Prdm15, PR/SET domain 15, Rattus norvegicus

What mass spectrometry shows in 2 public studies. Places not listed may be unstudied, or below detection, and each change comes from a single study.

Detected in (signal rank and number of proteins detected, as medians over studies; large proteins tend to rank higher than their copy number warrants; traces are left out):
• heart primordium | #4100 of 7200 (1 study)
• primitive heart tube | #4500 of 7100 (1 study)

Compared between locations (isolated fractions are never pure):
• nucleus vs total lysate, in Rattus norvegicus INS-1E cells: 6.1-fold higher (n=3)